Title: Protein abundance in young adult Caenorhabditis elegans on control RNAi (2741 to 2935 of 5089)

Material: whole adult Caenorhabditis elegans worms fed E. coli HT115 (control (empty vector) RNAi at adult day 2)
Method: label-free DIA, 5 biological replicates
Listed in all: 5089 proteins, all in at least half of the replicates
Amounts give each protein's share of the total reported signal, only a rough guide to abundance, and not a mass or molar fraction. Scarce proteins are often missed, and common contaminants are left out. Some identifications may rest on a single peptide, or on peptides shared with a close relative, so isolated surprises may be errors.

C16A3.6 (Protein MAK16 homolog) [Q18035] [31 ppm]
gln-5 (GLutamiNe synthetase (Glutamate-ammonia ligase)) [Q9XVU2] [31 ppm]
CELE_T03G6.3 (Ectonucleotide pyrophosphatase/phosphodiesterase family member 6) [Q22129] [31 ppm]
CELE_ZK84.1 (Flocculation protein FLO11) [Q23635] [31 ppm]
F12F6.7 (Probable DNA polymerase delta small subunit) [Q19366] [31 ppm]
CELE_K02F2.5 (Conserved secreted protein) [O44983] [31 ppm]
ctg-1 (Protein ctg-1) [O17907] [31 ppm]
CELE_M01F1.4 (Transmembrane protein 245) [Q21453] [31 ppm]
mrpl-23 (Large ribosomal subunit protein uL23m) [Q9GYS9] [31 ppm]
golg-2 (GOLGi associated coiled-coil protein homolog) [Q19989] [31 ppm]
R05D3.9/R05D3.10 (Uncharacterized protein R05D3.9) [P34542] [31 ppm]
CELE_D2005.4 (TPR_REGION domain-containing protein) [Q93410] [31 ppm]
CELE_F09B9.4 (Uncharacterized protein) [G5EE90] [31 ppm]
mtx-1 (Metaxin-1 homolog) [O45503] [31 ppm]
pnk-1 (PaNtothenate Kinase) [H2KYP7] [31 ppm]
mct-4 (MonoCarboxylate Transporter family) [H2L0E5] [31 ppm]
CELE_F55B11.4 (UPAR/Ly6 domain-containing protein) [O17890] [31 ppm]
ceh-44 (Protein CASP) [Q8IA98] [31 ppm]
smr-1 (SMN (Survival of Motor Neuron protein) Related) [Q95Y51] [31 ppm]
vacl-14 (VAC (Yeast VACuole morphology)-Like) [Q21225] [31 ppm]
F54F2.9 (Uncharacterized protein F54F2.9) [P34454] [31 ppm]
hrpf-1 (HnRNP F homolog) [Q9BIB7] [31 ppm]
sfa-1 (SF1 protein) [G5EF97] [31 ppm]
F58H1.3 (Enolase-phosphatase E1) [Q21012] [31 ppm]
CELE_T28D6.7 (START domain-containing protein 10) [O18155] [31 ppm]
fem-2 (Protein phosphatase fem-2) [P49594] [31 ppm]
F53E10.6 (RRP15-like protein) [P91318] [31 ppm]
CELE_T28F3.8 (EGF-like domain-containing protein) [Q9XUC0] [31 ppm]
rap-2 (RAP homolog (Vertebrate Rap GTPase family)) [O17599] [31 ppm]
CELE_T12D8.9 (Protein PFC0760c-like) [G5EBU8] [31 ppm]
CELE_Y62H9A.4 (DUF4362 domain-containing protein) [Q9XWT4] [31 ppm, found in 4 of 5]
CELE_T10G3.3 (Abnormal cell migration protein 18-like fibronectin type I domain-containing protein) [P92020] [31 ppm]
sas-7 (Spindle assembly abnormal protein 7) [G5EBL8] [31 ppm, found in 4 of 5]
mfap-1 (Microfibrillar-associated protein 1) [Q93712] [31 ppm]
C48B4.6 (Uncharacterized protein C48B4.6) [P34360] [31 ppm, found in 4 of 5]
vars-1 (Valyl Amino-acyl tRNA Synthetase) [Q23360] [31 ppm]
zyg-12 (Zygote defective protein 12) [Q23529] [31 ppm]
CELE_F52B11.5 (FTH domain-containing protein) [Q9XUF0] [31 ppm]
sbds-1 (Ribosome maturation protein SBDS) [Q23202] [31 ppm]
CELE_Y54E2A.4 (Activating signal cointegrator 1 complex subunit 3) [Q9XWI1] [31 ppm]
dhcr-24 (Delta(24)-sterol reductase homolog dhcr-24) [O17397] [31 ppm]
acl-7 (ACyLtransferase-like) [G5EFP8] [31 ppm]
ced-10 (Ras-related protein ced-10) [Q03206] [31 ppm]
mrpl-47 (Mitochondrial Ribosomal Protein, Large) [Q2L6V1] [31 ppm]
smg-4 (Suppressor with Morphological effect on Genitalia) [Q20445] [30 ppm]
C55A6.12 (THAP4-like heme-binding beta-barrel domain-containing protein) [Q5FC47] [30 ppm]
CELE_Y41D4A.4 (Transmembrane 9 superfamily member) [Q95Y24] [30 ppm]
ttr-42 (TransThyretin-Related family domain) [A2V8C3] [30 ppm, found in 4 of 5]
asfl-1 (Probable histone chaperone asf-1-like protein) [Q17603] [30 ppm]
CELE_R04D3.3 (Uncharacterized protein) [Q21713] [30 ppm]
hmt-1 (Heavy metal tolerance factor 1) [G5EFD4] [30 ppm]
klo-1 (KLOtho (Mammalian aging-associated protein) homolog) [Q18758] [30 ppm]
fut-8 (Alpha-(1,6)-fucosyltransferase) [G5EFE7] [30 ppm]
ttr-32 (TransThyretin-Related family domain) [Q95Y92] [30 ppm]
rnp-7 (RNP (RRM RNA binding domain) containing) [Q09584] [30 ppm]
cec-7 (C.Elegans Chromodomain protein) [Q9XWW0] [30 ppm]
F45G2.8 (Mitochondrial import inner membrane translocase subunit tim-16) [O62250] [30 ppm]
C44E4.5 (NudC domain-containing protein 1) [A6PVA1] [30 ppm]
C52E12.1 (RING-type E3 ubiquitin transferase) [Q18782] [30 ppm]
tpst-1 (Protein-tyrosine sulfotransferase A) [O77081] [30 ppm]
CELE_K07C11.4 (Carboxylic ester hydrolase) [Q21266] [30 ppm]
xrn-1 (5'-3' exoribonuclease 1) [Q9BHK7] [30 ppm]
glna-1 (GLutamiNAse) [H2L2H2] [30 ppm]
mog-5 (Probable pre-mRNA-splicing factor ATP-dependent RNA helicase mog-5) [Q09530] [30 ppm]
fat-5 (Delta(9)-fatty-acid desaturase fat-5) [G5ED44] [30 ppm]
cyp-33c9 (CYtochrome P450 family) [O16482] [30 ppm]
CELE_H29C22.1 (NTF2-like domain-containing protein) [A2V8C8] [30 ppm]
C27B7.5 (CCHC-type domain-containing protein) [Q18244] [30 ppm]
C02C2.6 (TIP41-like protein) [P34274] [30 ppm]
CELE_F32D8.5 (Transmembrane protein 70 homolog, mitochondrial) [Q19966] [30 ppm]
F10C2.4 (DNA polymerase delta catalytic subunit) [P90829] [30 ppm]
emb-5 (Suppressor of Ty 6 homolog) [P34703] [30 ppm]
let-268 (Multifunctional procollagen lysine hydroxylase and glycosyltransferase) [Q20679] [30 ppm]
CELE_R09F10.1 (Papain family cysteine protease) [Q23030] [30 ppm]
cwc-15 (Spliceosome-associated protein CWC15 homolog) [O45766] [30 ppm]
lnp-1 (Endoplasmic reticulum junction formation protein lunapark-1) [Q17667] [30 ppm]
scm-1 (SCAMP (Synaptic vesicle protein) homolog) [G5EED5] [30 ppm]
mct-3 (MonoCarboxylate Transporter family) [Q93896] [30 ppm]
swsn-2.2 (SWI/SNF chromatin-remodeling accessory subunit 2) [O02101] [30 ppm]
vps-25 (Related to yeast Vacuolar Protein Sorting factor) [Q9U354] [30 ppm]
ZK795.3 (Brix domain-containing protein ZK795.3) [O62518] [30 ppm]
snap-29 (Soluble NSF attachment protein 29) [P83351] [30 ppm]
C46C2.5 (DUF19 domain-containing protein) [Q9U3M0] [30 ppm]
zig-11 (2 (Zwei) IG domain protein) [Q9BPN5] [30 ppm]
grsp-2 (Glycine Rich Secreted Protein) [C6KRI7] [29 ppm]
haf-3 (HAlF transporter (PGP related)) [O17895] [29 ppm]
CELE_Y37E11B.5 (tRNA-dihydrouridine(47) synthase) [Q9TYN2] [29 ppm]
tba-7 (TuBulin, Alpha) [O18154] [29 ppm]
rnp-6 (Poly(U)-binding-splicing factor rnp-6) [Q9N3S4] [29 ppm]
rpb-10 (DNA-directed RNA polymerases I, II, and III subunit RPABC5) [Q9GR61] [29 ppm]
lec-11 (Galectin) [Q94215] [29 ppm]
rnp-5 (RNP (RRM RNA binding domain) containing) [Q21155] [29 ppm]
CELE_Y69A2AR.21 (Coiled-coil domain-containing protein 12) [Q95XJ1] [29 ppm]
CELE_T22H9.1 (rRNA biogenesis protein RRP36) [A0A0K3AV58] [29 ppm]
trip-4 (ASC-1) [G5EDK1] [29 ppm]
srp-6 (Serine or cysteine protease inhibitor) [G5EFH4] [29 ppm]
rpoa-2 (DNA-directed RNA polymerase I subunit RPA2 homolog) [Q27493] [29 ppm]
CELE_R09F10.8 (DOMON domain-containing protein) [Q23031] [29 ppm]
homt-1 (Alpha N-terminal protein methyltransferase 1) [Q9N4D9] [29 ppm]
sptl-2 (Serine palmitoyltransferase 2) [Q20375] [29 ppm]
col-63 (COLlagen) [Q94399] [29 ppm]
sars-2 (Seryl Amino-acyl tRNA Synthetase) [G5EF77] [29 ppm]
rha-2 (Putative ATP-dependent RNA helicase rha-2) [P34305] [29 ppm]
exos-4.2 (EXOSome (Multiexonuclease complex) component) [Q9N4P9] [29 ppm]
pmp-4 (Peroxisomal Membrane Protein related) [O45730] [29 ppm]
ppfr-2 (Protein Phosphatase Four Regulatory subunit) [P91198] [29 ppm]
csnk-1 (Casein kinase I gamma) [Q8WQ99] [29 ppm]
CELE_F21A3.3 (EGF-like domain-containing protein) [O17829] [29 ppm]
lin-5 (Spindle apparatus protein lin-5) [P45970] [29 ppm]
CELE_Y45F10B.13 (Chitin-binding type-2 domain-containing protein) [G5EDA8] [29 ppm]
T23G5.2 (CRAL-TRIO domain-containing protein T23G5.2) [Q03606] [29 ppm]
CELE_F08G12.2 (U5 small nuclear ribonucleoprotein 40 kDa protein) [Q19211] [29 ppm]
C01H6.4 (Flavin-containing monooxygenase) [Q17585] [29 ppm]
ntl-4 (NOT-Like (Yeast CCR4/NOT complex component)) [Q9GYQ9] [29 ppm]
ugt-26 (UDP-glucuronosyltransferase) [B1Q250] [29 ppm]
ZK353.9 (PITH domain-containing protein ZK353.9) [Q95ZI6] [29 ppm]
ubh-3 (Ubiquitin carboxyl-terminal hydrolase) [Q965V9] [29 ppm]
div-1 (DNA polymerase alpha subunit B) [Q21625] [29 ppm]
ctg-2 (CRAL/TRIO and GOLD domain containing) [B7WN92] [29 ppm]
CELE_LLC1.2 (DUF19 domain-containing protein) [O17954] [29 ppm]
exl-1 (Chloride intracellular channel exl-1) [O45405] [29 ppm]
CELE_W09B6.4 (Elongator complex protein 5) [H2L0M1] [29 ppm]
exo-3 (DNA-(apurinic or apyrimidinic site) lyase) [G5EBR7] [29 ppm]
C05D9.9 (TransThyretin-Related family domain) [H2KYG6] [29 ppm]
C02B10.3 (EGF-like domain-containing protein C02B10.3) [O44443] [29 ppm]
mex-1 (C3H1-type domain-containing protein) [G5ECB9] [29 ppm]
Y53F4B.39 (Beta-lactamase-like protein 2 homolog) [Q95Q18] [29 ppm]
saps-1 (Serine/threonine-protein phosphatase 6 regulatory subunit) [B2D6K9] [29 ppm]
C38C10.2 (Uncharacterized transporter slc-17.2) [Q03567] [29 ppm]
C47E8.4 (Protein FAM50 homolog) [Q18691] [29 ppm]
CELE_F52C12.2 (Probable ribosome biogenesis protein CELE_F52C12.2) [Q95X18] [29 ppm]
alg-2 (Protein argonaute) [O16720] [29 ppm]
C03H5.3 (SRF-dependent transcription regulation-associated protein) [O16657] [28 ppm]
prx-19 (Putative peroxisomal biogenesis factor 19) [P34453] [28 ppm]
CELE_T14B4.3 (VWFA domain-containing protein) [Q22482] [28 ppm]
mrps-34 (Mitochondrial Ribosomal Protein, Small) [Q21601] [28 ppm]
CELE_H35B03.1 (START domain-containing protein) [Q9TYZ4] [28 ppm]
ctsa-4.1 (Serine carboxypeptidase ctsa-4.1) [Q09991] [28 ppm]
CELE_K03E5.2 (CaLponIn-liKe proteins) [O61848] [28 ppm]
sup-1 (Protein SUP-1) [Q9XWU2] [28 ppm, found in 4 of 5]
pezo-1 (Piezo-type mechanosensitive ion channel component 1) [A0A061ACU2] [28 ppm]
CELE_Y37H2A.14 (Transmembrane protein) [A5PEY0] [28 ppm]
lpin-1 (LiPIN (Mammalian lipodystrophy associated) homolog) [Q9XXT5] [28 ppm]
ZC262.2 (Uncharacterized protein ZC262.2) [P34594] [28 ppm]
sftb-6 (Splicing factor 3B subunit 6-like protein) [Q8ITY4] [28 ppm]
C53D5.5 (Gamma-glutamyltranspeptidase 1) [Q9N5V4] [28 ppm]
Y54F10AL.1 (GDT1 family protein) [H2KZK9] [28 ppm]
sfxn-1.5 (Sideroflexin) [Q22161] [28 ppm]
ZC412.3 (Uncharacterized protein ZC412.3) [Q23307] [28 ppm]
CELE_D1086.11 (DUF19 domain-containing protein) [C6KRN4] [28 ppm]
cdd-1 (CytiDine Deaminase) [Q22922] [28 ppm]
gst-43 (Glutathione S-Transferase) [Q9N4H6] [28 ppm]
prx-11 (PeRoXisome assembly factor) [O62103] [28 ppm]
mrpl-38 (Mitochondrial Ribosomal Protein, Large) [Q9BL86] [28 ppm]
sma-1 (Spectrin beta chain) [G5EBH3] [28 ppm]
ipla-7 (Intracelllar PhosphoLipase A family) [G5EF58] [28 ppm]
CELE_T24G10.2 (DM2 domain-containing protein) [Q22749] [28 ppm]
CELE_F35F10.1 (PAW domain-containing protein) [Q9GYT3] [28 ppm]
Y18D10A.9 (Probable cytosolic iron-sulfur protein assembly protein CIAO1 homolog) [Q9XW12] [28 ppm]
txbp-3 (Tax1-binding protein 3 homolog) [Q09506] [28 ppm, found in 4 of 5]
C35A11.4 (Major facilitator superfamily (MFS) profile domain-containing protein) [O16547] [28 ppm]
phip-1 (Protein HIstidine Phosphatase) [P90861] [28 ppm]
C09G9.1 (Rhomboid domain-containing protein) [Q17871] [28 ppm]
CELE_Y47G6A.18 (Golgi phosphoprotein 3 homolog sauron) [Q9N3S8] [28 ppm]
Y39B6A.34 (COA8 family protein Y39B6A.34, mitochondrial) [Q8MYM9] [28 ppm]
puf-11 (PUF (Pumilio/FBF) domain-containing) [Q8IU00] [28 ppm]
C27F2.10 (PCI domain-containing protein 2 homolog) [Q95QU0] [28 ppm]
ipp-5 (Probable type I inositol 1,4,5-trisphosphate 5-phosphatase) [Q17848] [28 ppm]
Y17G7B.18 (Probable RNA methyltransferase Y17G7B.18) [Q9U2R0] [28 ppm]
unc-59 (Septin) [Q9U334] [28 ppm]
ptc-1 (Protein patched homolog 1) [Q09614] [28 ppm]
unc-25 (Glutamic acid decarboxylase) [G5EDB7] [28 ppm]
clec-85 (C-type LECtin) [Q95XX2] [28 ppm, found in 4 of 5]
ctsa-2 (Carboxypeptidase) [O76725] [28 ppm]
hsp-16.2 (Heat shock protein hsp-16.2) [P06582] [28 ppm, found in 3 of 5]
snfc-5 (SNF chromatin remodeling Complex component) [Q21831] [28 ppm]
T09B9.4 (Uncharacterized protein T09B9.4) [Q09350] [28 ppm]
ani-1 (Anillin-like protein 1) [Q9XTT4] [28 ppm]
CELE_ZK973.1 (S1 motif domain-containing protein) [Q9N4L5] [28 ppm, found in 4 of 5]
CELE_F21C10.10 (3-hydroxyacyl-CoA dehydrogenase NAD binding domain-containing protein) [Q19660] [28 ppm]
bub-1 (Mitotic checkpoint serine/threonine-protein kinase bub-1) [Q21776] [28 ppm]
CELE_Y87G2A.2 (Acyl-coenzyme A thioesterase 8) [Q9U1Q5] [28 ppm]
gly-4 (Polypeptide N-acetylgalactosaminyltransferase 4) [Q8I136] [28 ppm]
qns-1 (Glutamine(Q)-dependent NAD(+) Synthase) [F3Y5P6] [28 ppm]
ddl-3 (Daf-16-Dependent Longevity (WT but not daf-16 lifespan increased)) [Q7K742] [28 ppm]
rsd-2 (RSD-2 domain-containing protein) [Q2EEN1] [27 ppm]
CELE_Y111B2A.3 (Helicase sen1) [Q9NEM5] [27 ppm]
pho-1 (Intestinal acid phosphatase) [Q19076] [27 ppm]
CELE_Y69A2AR.1 (Brix domain-containing protein) [H2L0R7] [27 ppm]
pars-2 (Prolyl Amino-acyl tRNA Synthetase) [O45869] [27 ppm]
CELE_T22B11.4 (Protein kinase domain-containing protein) [O44561] [27 ppm]
C26B2.7 (Cytochrome c oxidase assembly protein COX20, mitochondrial) [Q18196] [27 ppm]
CELE_T04G9.7 (DUF148 domain-containing protein) [Q9TXQ6] [27 ppm]
mrg-1 (Mortality factor related protein 1) [A7DTF0] [27 ppm]
col-119 (COLlagen) [Q18799] [27 ppm]